**OTUB1 (Ubiquitin thioesterase OTUB1) in Homo sapiens (entries 1 to 283 of 1134)**

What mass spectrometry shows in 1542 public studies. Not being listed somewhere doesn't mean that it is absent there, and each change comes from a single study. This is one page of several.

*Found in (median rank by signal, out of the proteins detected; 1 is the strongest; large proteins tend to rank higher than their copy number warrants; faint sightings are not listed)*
MDA-MB-415 cells  #130 of 4000 (1 study)
cultured adipocytes  #160 of 6000 (1 study)
TT cells  #200 of 8100 (1 study)
BT-474 cells  #190 of 5800 (4 studies, 130 to 250)
IMR-90 cells  #210 of 7500 (1 study)
VCaP cells  #200 of 6300 (2 studies, 120 to 280)
germinal vesicle oocytes  #200 of 6000 (1 study)
CA1 region of hippocampus  #200 of 5300 (1 study)
2-cell embryo  #220 of 6100 (1 study)
telencephalic organoids  #220 of 5900 (1 study)
vertebra bone marrow  #220 of 5400 (1 study)
temporal cortex  #210 of 4800 (2 studies, 90 to 330)
perirhinal cortex  #220 of 4900 (1 study)
dentate gyrus  #230 of 4900 (1 study)
limbal epithelial stem cells  #210 of 4100 (1 study)
entorhinal cortex  #230 of 4800 (1 study)
HCC1937 cells  #220 of 4100 (1 study)
NLF cells  #210 of 3600 (1 study)
stem cell-derived islets  #240 of 4700 (1 study)
COR-L24 cells  #340 of 8500 (1 study)
double-positive cells  #290 of 5800 (1 study)
HEK293A cells  #260 of 4400 (1 study)
brainstem  #250 of 4000 (1 study)
SCaBER cells  #300 of 5400 (1 study)
neurons  #310 of 5800 (1 study)
hESC-derived organoids  #350 of 7200 (1 study)
lentoid bodies  #390 of 8700 (1 study)
placenta barrier model  #360 of 7000 (1 study)
NBL-S cells  #280 of 3900 (1 study)
naive T cells  #330 of 5400 (1 study)
BxPC-3 cells  #260 of 3300 (3 studies, 260 to 380)
HGEK-16 gingival keratinocytes (Homo sapiens with Aggregatibacter aphrophilus)  #260 of 3300 (1 study)
medulloblastoma tumor  #420 of 8300 (1 study)
memory T cells  #350 of 5500 (1 study)
QH cells  #280 of 3500 (1 study)
bronchial epithelial cells (Homo sapiens with Severe acute respiratory syndrome coronavirus 2)  #350 of 5400 (1 study)
pancreatic cancer cells  #380 of 6300 (3 studies, 180 to 1400)
bronchial epithelial cells (Homo sapiens with Severe acute respiratory syndrome-related coronavirus)  #360 of 5400 (1 study)
premotor cortex  #300 of 3700 (1 study)
oocytes  #220 of 1900 (1 study)
organotypic epidermis  #420 of 6700 (1 study)
mammary epithelial and breast cancer cell lines  #340 of 4300 (1 study)
iPSC-derived podocytes  #300 of 3400 (1 study)
pelvis bone marrow  #390 of 5500 (1 study)
ACH-3P cells  #270 of 2600 (1 study)
skin organoid epidermis  #450 of 7100 (1 study)
SK-MEL-239 cells  #370 of 4700 (1 study)
B-ALL cells  #230 of 1800 (1 study)
HGEK-16 gingival keratinocytes (Homo sapiens with Aggregatibacter aphrophilus with Aggregatibacter actinomycetemcomitans)  #310 of 3300 (1 study)
NB1 cells  #500 of 8300 (2 studies, 350 to 640)
GAMG cells  #460 of 7000 (2 studies, 460 to 470)
QBI-293 cells  #470 of 7000 (1 study)
H1299 cells  #480 of 7300 (3 studies, 380 to 880)
pancreatic β-like cell spheroids  #280 of 2400 (1 study)
EGI-1 cells  #440 of 5800 (1 study)
occipital cortex  #360 of 3800 (1 study)
substantia nigra  #330 of 3200 (4 studies, 180 to 740)
LS1034 cells  #520 of 7900 (1 study)
NIH:OVCAR-3 cells  #410 of 4900 (1 study)
EBC-1 cells  #410 of 5000 (2 studies, 340 to 490)
jejunal enteroids  #480 of 6700 (1 study)
SK-MEL-147 cells  #530 of 8000 (1 study)
olfactory bulb  #330 of 3000 (2 studies, 320 to 340)
SQ20B cells  #340 of 3200 (1 study)
neural progenitor cells  #450 of 5700 (5 studies, 300 to 600)
trophoblast stem cells  #430 of 5200 (2 studies, 340 to 520)
OECM-1 cells  #490 of 6700 (1 study)
T47D cells  #390 of 4300 (8 studies, middle half 350 to 440)
skull bone marrow  #400 of 4300 (1 study)
medulloblastoma  #530 of 7700 (2 studies, 400 to 670)
neural stem cells  #560 of 8400 (2 studies, 530 to 590)
microglia  #530 of 7200 (1 study)
cardiac endothelial cells  #570 of 8400 (1 study)
JeKo-1 cells  #470 of 5500 (1 study)
temporal lobe  #390 of 3800 (1 study)
iPSC-derived midbrain dopaminergic neurons  #520 of 6800 (2 studies, 420 to 620)
prostate cancer organoids  #530 of 7100 (1 study)
pancreatic duct-like organoids  #460 of 5200 (2 studies, 440 to 480)
pancreatic ductal adenocarcinoma xenograft (Homo sapiens with Mus musculus)  #340 of 2800 (1 study)
mature monocyte-derived dendritic cells  #400 of 3800 (1 study)
JSQ-3 cells  #370 of 3300 (1 study)
CD4+ T cells  #570 of 7700 (3 studies, 480 to 3500)
parietal cortex  #400 of 3700 (1 study)
peripheral blood leukocytes  #420 of 4100 (1 study)
A549 cells (Homo sapiens with Influenza B virus)  #490 of 5300 (1 study)
monocyte-derived mature dendritic cells  #420 of 3900 (1 study)
mature monocyte-derived dendritic cells (Homo sapiens with human herpesvirus 2)  #410 of 3800 (1 study)
PNT1A cells  #490 of 5300 (1 study)
DU145 cells  #530 of 6200 (2 studies, 440 to 620)
HGEK-16 gingival keratinocytes (Homo sapiens with Aggregatibacter actinomycetemcomitans)  #390 of 3300 (1 study)
leukemic stem/progenitor cells  #600 of 7800 (1 study)
A2780 cells  #580 of 7300 (3 studies, 530 to 1000)
cerebral cortex  #460 of 4600 (6 studies, 250 to 1000)
lung endothelial cells  #630 of 8500 (1 study)
ES-2 cells  #480 of 4800 (1 study)
pluripotent stem cell-derived neurons  #440 of 4100 (1 study)
H441 cells  #610 of 7700 (2 studies, 480 to 730)
SU-DIPGXIII cells  #350 of 2600 (1 study)
kidney endothelial cells  #640 of 8500 (1 study)
H292 cells  #280 of 1700 (1 study)
CaOV3 cells  #490 of 5000 (1 study)
HepAD38 cells  #460 of 4400 (1 study)
blastocyst  #530 of 5800 (1 study)
monocyte-derived mature dendritic cells (Homo sapiens with Human alphaherpesvirus 2)  #440 of 3900 (1 study)
brain  #480 of 4700 (5 studies, 270 to 530)
OVSAHO cells  #500 of 5000 (1 study)
lens  #210 of 880 (2 studies, 120 to 300)
frontal cortex  #420 of 3500 (6 studies, 120 to 730)
brain endothelial cells  #660 of 8500 (1 study)
mature monocyte-derived dendritic cells (Homo sapiens with human herpesvirus 1)  #440 of 3800 (1 study)
olfactory mucosa  #420 of 3300 (1 study)
iPSC-derived neurons  #590 of 6800 (6 studies, 420 to 870)
NCI-H838 cells  #410 of 3100 (1 study)
Panc 10.05 cells  #540 of 5500 (1 study)
PL45 cells  #360 of 2500 (1 study)
MFM223 and MDA-MB-231 cells  #610 of 6900 (1 study)
mobilized peripheral blood CD34+ cells  #670 of 8300 (1 study)
PC-3 cells  #530 of 5200 (11 studies, middle half 420 to 660)
cortical organoids  #510 of 4800 (5 studies, 250 to 1500)
thymus  #410 of 3100 (1 study)
diffuse intrinsic pontine glioma cells  #380 of 2600 (1 study)
sensorimotor cortex  #420 of 3200 (1 study)
EA.hy926 cells  #660 of 7900 (2 studies, 560 to 760)
OE33 cells  #510 of 4600 (2 studies, 220 to 790)
Merkel cell carcinoma xenograft tumor (Homo sapiens with Mus musculus)  #780 of 11000 (1 study)
Flp-In 293 cells  #660 of 7700 (1 study)
monocyte-derived mature dendritic cells (Homo sapiens with Human alphaherpesvirus 1)  #470 of 3900 (1 study)
dental pulp stem cells  #500 of 4400 (1 study)
HGEK-16 gingival keratinocytes  #420 of 3100 (1 study)
middle temporal gyrus  #430 of 3200 (1 study)
MEG-01 cells  #650 of 7300 (2 studies, 460 to 840)
iPSC-derived myoblasts  #580 of 5700 (1 study)
SCC13 cells  #510 of 4400 (1 study)
tumor interstitial fluid  #290 of 1400 (2 studies, 230 to 350)
KG-1a cells  #600 of 6000 (1 study)
liver endothelial cells  #710 of 8400 (1 study)
endometrium  #490 of 4000 (1 study)
HMEC-1 cells  #450 of 3300 (1 study)
IGROV1 cells  #570 of 5200 (1 study)
MOLM-13 cells  #550 of 4800 (4 studies, 340 to 850)
cerebellum  #480 of 3700 (5 studies, 230 to 670)
dorsolateral prefrontal cortex  #420 of 2800 (1 study)
HUVEC-CS cells  #610 of 5900 (1 study)
LN-229 cells  #350 of 2000 (2 studies, 230 to 480)
air-liquid interface bronchial epithelial cultures (Homo sapiens with Rhinovirus C)  #350 of 1900 (1 study)
keratinocytes  #510 of 4100 (6 studies, 200 to 1000)
A549-ACE2 cells (Homo sapiens with Severe acute respiratory syndrome coronavirus 2)  #600 of 5700 (3 studies, 590 to 1900)
HPAF-II cells  #420 of 2700 (3 studies, 290 to 660)
PSN1 cells  #760 of 8900 (1 study)
patient-derived tumoroids  #660 of 6600 (1 study)
hippocampus  #520 of 4100 (4 studies, 200 to 730)
kidney organoids  #500 of 3800 (2 studies, 350 to 660)
A549 cells  #640 of 6200 (30 studies, middle half 480 to 810)
MCF7 cells  #530 of 4200 (35 studies, middle half 410 to 740)
KURAMOCHI cells  #580 of 5100 (1 study)
stratum corneum  #490 of 3500 (1 study)
HBEC3-KT cells  #560 of 4600 (1 study)
HUVEC  #640 of 6000 (7 studies, 300 to 2400)
SW1990 cells  #690 of 7000 (1 study)
ovarian tumor  #710 of 7300 (3 studies, 710 to 890)
colorectal cancer organoids  #560 of 4600 (4 studies, 380 to 1200)
SH-SY5Y cells  #700 of 7100 (16 studies, middle half 530 to 890)
NB4 cells  #580 of 4900 (2 studies, 410 to 750)
pluripotent stem cells  #620 of 5600 (1 study)
astrocytes  #520 of 4000 (3 studies, 490 to 1900)
Panc-1 cells  #620 of 5600 (8 studies, middle half 540 to 870)
MDA-MB-468 cells  #620 of 5600 (5 studies, 410 to 1100)
OV81.2 cells  #700 of 7200 (1 study)
tear fluid  #430 of 2700 (6 studies, 340 to 680)
endothelial colony forming cells  #770 of 8300 (1 study)
A673 cells  #650 of 5900 (2 studies, 460 to 830)
HEK293 Flp-In cells  #780 of 8400 (1 study)
A549-ACE2 cells (Homo sapiens with Severe acute respiratory syndrome-related coronavirus)  #640 of 5700 (1 study)
patient-derived glioblastoma cells  #540 of 4100 (1 study)
induced pluripotent stem cells  #710 of 7000 (20 studies, middle half 540 to 990)
epidermis of skin equivalent  #510 of 3700 (1 study)
A549-ACE2 cells  #640 of 5700 (3 studies, 620 to 2100)
blood outgrowth endothelial cells  #770 of 8300 (1 study)
neutrophils  #470 of 3100 (4 studies, 360 to 680)
Caco-2 cells  #590 of 4900 (6 studies, 62 to 1000)
epidermal keratinocytes  #430 of 2600 (2 studies, 370 to 490)
LS180 cells  #890 of 11000 (1 study)
stem cell-derived cerebral organoids  #640 of 5600 (1 study)
MM6 cells  #660 of 5900 (1 study)
skin tumor  #700 of 6500 (1 study)
teratoma  #510 of 3400 (1 study)
A375 cells  #640 of 5500 (15 studies, middle half 540 to 850)
HFF-1 cells  #600 of 4700 (4 studies, 530 to 1400)
OVCAR-3 cells  #740 of 7300 (3 studies, 360 to 2500)
AsPC-1 cells  #550 of 4000 (3 studies, 340 to 660)
KBM-7 cells  #760 of 7500 (1 study)
A431 cells  #680 of 6200 (4 studies, 410 to 1800)
BJ fibroblasts  #440 of 2500 (1 study)
rectal cancer  #560 of 4000 (1 study)
SK-N-BE(2)-C cells  #600 of 4700 (1 study)
melanoma  #750 of 7300 (3 studies, 450 to 1000)
endothelial cells  #580 of 4300 (1 study)
SCC61 cells  #510 of 3300 (1 study)
THP-1 cells (Homo sapiens with Mycobacterium marinum)  #490 of 3100 (1 study)
HAP1 cells  #740 of 7000 (12 studies, middle half 550 to 1200)
Ewing sarcoma xenograft tumors (Homo sapiens with Mus musculus)  #660 of 5600 (1 study)
NCI-H1650 cells  #510 of 3300 (1 study)
nasal epithelium ALI culture  #580 of 4300 (1 study)
ocular surface  #360 of 1600 (1 study)
SKM-1 cells  #690 of 6000 (1 study)
macrophages  #540 of 3600 (2 studies, 440 to 640)
UPMD2 cells  #510 of 3200 (1 study)
BeWo b30 cells  #580 of 4000 (1 study)
peripheral blood mononuclear cells  #700 of 5900 (5 studies, 450 to 1500)
T cells  #570 of 3900 (6 studies, 270 to 2800)
LX-2 cells  #780 of 7300 (2 studies, 460 to 1100)
head and neck squamous cell carcinoma tumor  #880 of 9200 (1 study)
CD4+CCR6+ T cells  #640 of 5000 (1 study)
nasal epithelium ALI culture (Homo sapiens with Severe acute respiratory syndrome coronavirus 2)  #600 of 4300 (1 study)
BEAS-2B cells  #460 of 2500 (3 studies, 350 to 1300)
lung microvascular endothelial cells  #620 of 4600 (1 study)
stem cell-derived cardiomyocyte aggregates  #580 of 4000 (1 study)
LGG275 astrocytoma cells  #670 of 5300 (1 study)
upper respiratory tract swabs (Homo sapiens with Severe acute respiratory syndrome coronavirus 2)  #320 of 1200 (1 study)
WM239A cells  #780 of 7200 (1 study)
Purkinje cells  #540 of 3400 (1 study)
U-87 MG cells  #670 of 5200 (4 studies, 450 to 1500)
type 2 skeletal muscle fibers  #400 of 1900 (1 study)
epidermis  #420 of 2100 (4 studies, 190 to 560)
ChiPS4 cells  #580 of 3900 (1 study)
alveolar type 2 epithelial cells  #480 of 2600 (1 study)
bronchoalveolar lavage fluid  #400 of 1800 (5 studies, 270 to 1200)
SNU-475 cells  #300 of 1000 (1 study)
induced regulatory T cells  #550 of 3500 (1 study)
brain microvascular endothelial cells  #660 of 4900 (5 studies, 470 to 850)
differentiated neurons  #530 of 3200 (1 study)
monocytes (Homo sapiens with Zika virus)  #500 of 2800 (1 study)
SW620 cells  #670 of 5000 (6 studies, 520 to 990)
HMC3 cells  #850 of 8100 (2 studies, 510 to 1200)
NT2-D1 cells  #660 of 4800 (1 study)
prefrontal cortex  #380 of 1600 (3 studies, 360 to 1200)
hepatic progenitor cells  #550 of 3400 (1 study)
anus  #480 of 2600 (1 study)
maternal-fetal contact region  #330 of 1200 (1 study)
dermal lymphatic endothelial cells  #650 of 4600 (1 study)
glioblastoma tumor  #530 of 3100 (1 study)
iPSC-derived cardiac cells  #790 of 6800 (1 study)
A549 cells (Homo sapiens with Severe acute respiratory syndrome coronavirus 2)  #610 of 4100 (4 studies, 400 to 1200)
cultured cancer cells  #870 of 8300 (1 study)
white matter  #430 of 2000 (6 studies, 230 to 1100)
N/TERT keratinocytes  #660 of 4700 (1 study)
LUHMES cells  #660 of 4700 (2 studies, 520 to 800)
OE19 cells  #550 of 3200 (1 study)
Ewing sarcoma cells  #820 of 7300 (1 study)
monocyte-derived dendritic cells  #440 of 2100 (1 study)
HEK293 cells  #710 of 5400 (53 studies, middle half 520 to 1100)
paraganglioma  #570 of 3500 (1 study)
BLM cells  #850 of 7700 (1 study)
LOUCY cells  #580 of 3600 (1 study)
cortical neurons  #450 of 2200 (1 study)
activated CD4+ T cells  #570 of 3400 (1 study)
iPSC-derived dopaminergic neurons  #910 of 8800 (1 study)
endometrial organoids  #320 of 1100 (1 study)
cholangiocytes  #840 of 7500 (1 study)
SK-N-BE(2) cells (Homo sapiens with Human alphaherpesvirus 3)  #730 of 5600 (1 study)
CD8+ T cell clones  #520 of 2800 (1 study)
jejunal enterocytes  #770 of 6200 (1 study)
intrahepatic cholangiocarcinoma cell lines  #510 of 2700 (1 study)
iPSC-derived cardiomyocyte differentiation culture  #650 of 4400 (1 study)
lymphoma cell lines  #950 of 9100 (1 study)
umbilical cord blood  #460 of 2200 (1 study)
low-density neutrophils  #570 of 3200 (1 study)
NCI-H292 cells  #450 of 2000 (1 study)
A549 cells (Homo sapiens with Influenza A virus)  #840 of 7100 (4 studies, 550 to 2600)
U251 cells  #740 of 5400 (3 studies, 530 to 880)
cardiac fibroblasts  #560 of 3200 (2 studies, 370 to 760)
H9 embryonic stem cells  #680 of 4600 (1 study)
skin-derived mast cells  #640 of 4100 (1 study)
neural stem cell spheroids  #520 of 2600 (1 study)
1321N1 cells  #1000 of 11000 (1 study)
PEER cells  #580 of 3400 (1 study)
coronary artery endothelial cells  #630 of 3900 (4 studies, 440 to 930)
cardiac organoids  #730 of 5200 (2 studies, 630 to 820)
HEL cells  #750 of 5500 (1 study)
naive B cells  #580 of 3300 (2 studies)
aortic endothelial cells  #790 of 6100 (2 studies, 730 to 850)
Hs68 cells  #340 of 1200 (1 study)
cerebral organoids  #740 of 5400 (9 studies, middle half 280 to 770)